== Proteome of human HEK cells carrying an uninduced His-tagged AFG3L2 construct (1 to 248 of 8691) ==

Human embryonic kidney (HEK) cells carrying a doxycycline-inducible, His-tagged wild-type AFG3L2 were kept uninduced (DMSO) and lysed whole for label-free proteomics. AFG3L2 is a subunit of the m-AAA protease, an ATP-dependent quality-control protease in the mitochondrial inner membrane that works alone or together with SPG7 (paraplegin).

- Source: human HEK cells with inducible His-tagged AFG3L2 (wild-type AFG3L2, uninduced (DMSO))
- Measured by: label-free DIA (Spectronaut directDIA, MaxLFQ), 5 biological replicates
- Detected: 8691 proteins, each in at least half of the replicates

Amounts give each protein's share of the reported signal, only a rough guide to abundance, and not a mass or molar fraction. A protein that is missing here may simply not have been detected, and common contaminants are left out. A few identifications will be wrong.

- H4C1 [P62805]	2.5%
- HSPA1A/HSPA1B [P0DMV8]	1.6%
- H1-4 [P10412]	1.5%
- HSP90AA1 [P07900]	1.3%
- HNRNPA2B1 [P22626]	1.1%
- HNRNPA1 [P09651]	0.95%
- ENO1 [P06733]	0.93%
- GAPDH [P04406]	0.88%
- HSPA8 [P11142]	0.85%
- VIM [P08670]	0.84%
- PKM [P14618]	0.76%
- TUBB4B [P68371]	0.75%
- ALDOA [P04075]	0.65%
- CKB [P12277]	0.62%
- HSP90AB1 [P08238]	0.6%
- EEF2 [P13639]	0.57%
- EIF4A1 [P60842]	0.54%
- HSP90B1 [P14625]	0.51%
- EEF1G [P26641]	0.48%
- ACTB [P60709]	0.46%
- FASN [P49327]	0.46%
- HSPD1 [P10809]	0.46%
- NME2P1 [O60361]	0.45%
- ATP5F1B [P06576]	0.44%
- LDHA [P00338]	0.43%
- RAN [P62826]	0.42%
- ATP5F1A [P25705]	0.41%
- RPL13 [P26373]	0.39%
- HSPA9 [P38646]	0.39%
- RPS14 [P62263]	0.39%
- PARP1 [P09874]	0.38%
- LDHB [P07195]	0.38%
- RACK1 [P63244]	0.38%
- HNRNPC [P07910]	0.37%
- HNRNPM [P52272]	0.36%
- HNRNPU [Q00839]	0.36%
- PDIA3 [P30101]	0.35%
- TPI1 [P60174]	0.35%
- DDX5 [P17844]	0.34%
- RPL6 [Q02878]	0.33%
- RPS27A [P62979]	0.33%
- RPL22 [P35268]	0.33%
- PFN1 [P07737]	0.32%
- CALR [P27797]	0.32%
- PGAM1 [P18669]	0.31%
- RPS6 [P62753]	0.31%
- RPL14 [P50914]	0.31%
- RPL7A [P62424]	0.31%
- RPS3 [P23396]	0.31%
- HNRNPK [P61978]	0.29%
- RPS18 [P62269]	0.28%
- PRDX6 [P30041]	0.27%
- HSPA5 [P11021]	0.27%
- HNRNPD [Q14103]	0.27%
- RPL18 [Q07020]	0.26%
- RPL35 [P42766]	0.26%
- ILF3 [Q12906]	0.26%
- FUS [P35637]	0.26%
- HSP90AB4P [Q58FF6]	0.25%
- CCT4 [P50991]	0.25%
- PGK1 [P00558]	0.25%
- RPL29 [P47914]	0.25%
- CCT2 [P78371]	0.24%
- MDH1 [P40925]	0.24%
- NCL [P19338]	0.23%
- SSB [P05455]	0.23%
- CCT7 [Q99832]	0.23%
- RPS13 [P62277]	0.22%
- PA2G4 [Q9UQ80]	0.22%
- RPLP0 [P05388]	0.22%
- UBA1 [P22314]	0.21%
- RPL4 [P36578]	0.21%
- CCT3 [P49368]	0.21%
- ELAVL1 [Q15717]	0.21%
- NME1 [P15531]	0.21%
- RBMX [P38159]	0.2%
- CCT8 [P50990]	0.2%
- ACLY [P53396]	0.2%
- YWHAE [P62258]	0.2%
- P4HB [P07237]	0.2%
- RPS8 [P62241]	0.2%
- YWHAB [P31946]	0.2%
- EEF1A1 [P68104]	0.2%
- PHGDH [O43175]	0.19%
- RUVBL2 [Q9Y230]	0.19%
- RPL23A [P62750]	0.19%
- TUBA1B [P68363]	0.18%
- NUDC [Q9Y266]	0.18%
- RPS25 [P62851]	0.17%
- FKBP4 [Q02790]	0.17%
- HNRNPR [O43390]	0.17%
- LMNB1 [P20700]	0.17%
- ACTN4 [O43707]	0.17%
- ST13 [P50502]	0.17%
- XRCC6 [P12956]	0.17%
- PPIA [P62937]	0.17%
- STIP1 [P31948]	0.17%
- HMGB1 [P09429]	0.17%
- XRCC5 [P13010]	0.17%
- RDX [P35241]	0.17%
- AHCY [P23526]	0.17%
- SFPQ [P23246]	0.16%
- CACYBP [Q9HB71]	0.16%
- PHB1 [P35232]	0.16%
- CFL1 [P23528]	0.16%
- RPL26 [P61254]	0.16%
- MTHFD1 [P11586]	0.16%
- PPIB [P23284]	0.16%
- PABPC1 [P11940]	0.16%
- ATP1A1 [P05023]	0.15%
- CCT5 [P48643]	0.15%
- DHX9 [Q08211]	0.15%
- APRT [P07741]	0.15%
- RPS15A [P62244]	0.15%
- HNRNPA3 [P51991]	0.15%
- FLNA [P21333]	0.14%
- RPL13A [P40429]	0.14%
- CANX [P27824]	0.14%
- ARF5 [P84085]	0.14%
- DDX3X [O00571]	0.14%
- RPN1 [P04843]	0.14%
- RPS28 [P62857]	0.14%
- RPS2 [P15880]	0.14%
- PHB2 [Q99623]	0.14%
- PCBP2 [Q15366]	0.14%
- RUVBL1 [Q9Y265]	0.14%
- CLTC [Q00610]	0.14%
- DDX39A [O00148]	0.14%
- SLC25A3 [Q00325]	0.14%
- ANXA5 [P08758]	0.14%
- RPS16 [P62249]	0.13%
- SYNCRIP [O60506]	0.13%
- VCP [P55072]	0.13%
- GART [P22102]	0.13%
- YWHAZ [P63104]	0.13%
- PRDX3 [P30048]	0.13%
- MYH10 [P35580]	0.13%
- HSPA4 [P34932]	0.12%
- MDH2 [P40926]	0.12%
- TALDO1 [P37837]	0.12%
- TMPO [P42166]	0.12%
- CAP1 [Q01518]	0.12%
- VDAC1 [P21796]	0.12%
- MATR3 [P43243]	0.12%
- SRSF7 [Q16629]	0.12%
- TRIM28 [Q13263]	0.12%
- MCM2 [P49736]	0.12%
- NACA [E9PAV3]	0.12%
- CAND1 [Q86VP6]	0.12%
- DDX17 [Q92841]	0.12%
- SNRPD2 [P62316]	0.12%
- SF3B3 [Q15393]	0.11%
- PRKDC [P78527]	0.11%
- SRSF3 [P84103]	0.11%
- PGD [P52209]	0.11%
- EIF3CL/EIF3C [B5ME19]	0.11%
- EEF1D [P29692]	0.11%
- PDIA6 [Q15084]	0.11%
- CSE1L [P55060]	0.11%
- H3-7 [Q5TEC6]	0.11%
- U2AF2 [P26368]	0.11%
- MARCKSL1 [P49006]	0.11%
- GANAB [Q14697]	0.11%
- KRT8 [P05787]	0.11%
- HNRNPL [P14866]	0.11%
- PGAM5 [Q96HS1]	0.11%
- LRPPRC [P42704]	0.11%
- TUFM [P49411]	0.1%
- ARHGDIA [P52565]	0.1%
- COX4I1 [P13073]	0.1%
- ETF1 [P62495]	0.1%
- PDAP1 [Q13442]	0.1%
- SUB1 [P53999]	0.1%
- GSTO1 [P78417]	0.1%
- PTGES3 [Q15185]	0.1%
- UCHL1 [P09936]	0.1%
- BCAP31 [P51572]	0.099%
- RSL1D1 [O76021]	0.099%
- KHSRP [Q92945]	0.099%
- SLC25A5 [P05141]	0.099%
- EIF2S2 [P20042]	0.098%
- MYH9 [P35579]	0.097%
- EIF4A3 [P38919]	0.096%
- MACROH2A1 [O75367]	0.096%
- SF3B2 [Q13435]	0.095%
- EIF2S1 [P05198]	0.095%
- TARS1 [P26639]	0.095%
- RPL7 [P18124]	0.095%
- PDIA4 [P13667]	0.094%
- SHMT2 [P34897]	0.093%
- USP14 [P54578]	0.093%
- RANGAP1 [P46060]	0.093%
- ANXA2 [P07355]	0.093%
- GLRX3 [O76003]	0.093%
- G3BP1 [Q13283]	0.093%
- SND1 [Q7KZF4]	0.093%
- DDX21 [Q9NR30]	0.092%
- RPL24 [P83731]	0.092%
- PFKP [Q01813]	0.092%
- RPL9 [P32969]	0.092%
- TAGLN2 [P37802]	0.092%
- RPL28 [P46779]	0.091%
- ATP5PO [P48047]	0.091%
- ACOT7 [O00154]	0.09%
- SERBP1 [Q8NC51]	0.09%
- SUMO2 [P61956]	0.09%
- MCM4 [P33991]	0.089%
- RPSA [P08865]	0.089%
- STMN1 [P16949]	0.088%
- MYL12B/MYL12A [O14950]	0.088%
- HSPE1 [P61604]	0.087%
- IMPDH2 [P12268]	0.087%
- EFTUD2 [Q15029]	0.087%
- LARS1 [Q9P2J5]	0.086%
- AHSA1 [O95433]	0.086%
- SRSF1 [Q07955]	0.085%
- HSD17B10 [Q99714]	0.085%
- ATP2A2 [P16615]	0.085%
- GDI2 [P50395]	0.084%
- EPRS1 [P07814]	0.083%
- ATIC [P31939]	0.083%
- IARS1 [P41252]	0.082%
- NOP58 [Q9Y2X3]	0.082%
- CYB5R3 [P00387]	0.082%
- TOP2A [P11388]	0.082%
- RBBP7 [Q16576]	0.081%
- PABPC4 [Q13310]	0.081%
- NAP1L1 [P55209]	0.081%
- PDHA1 [P08559]	0.081%
- OAT [P04181]	0.081%
- PPP1CC [P36873]	0.08%
- IRS4 [O14654]	0.08%
- YARS1 [P54577]	0.079%
- FKBP3 [Q00688]	0.079%
- RAB5C [P51148]	0.079%
- CS [O75390]	0.079%
- AARS1 [P49588]	0.078%
- ADSS2 [P30520]	0.078%
- KPNB1 [Q14974]	0.078%
- NASP [P49321]	0.078%
- CTPS1 [P17812]	0.078%
- IGF2BP1 [Q9NZI8]	0.077%
- PSMD2 [Q13200]	0.077%
- GOT2 [P00505]	0.077%
- EWSR1 [Q01844]	0.077%
- MCM7 [P33993]	0.076%
- COPA [P53621]	0.076%
- PSMC2 [P35998]	0.076%

Histones, cytosolic HSP70 and HSP90 chaperones, hnRNPs, glycolytic enzymes and ribosomal proteins dominate the list, as expected for a fast-growing cultured cell line. Brain-type creatine kinase (CKB) and vimentin are prominent, which fits the known neuronal-like features of HEK cells.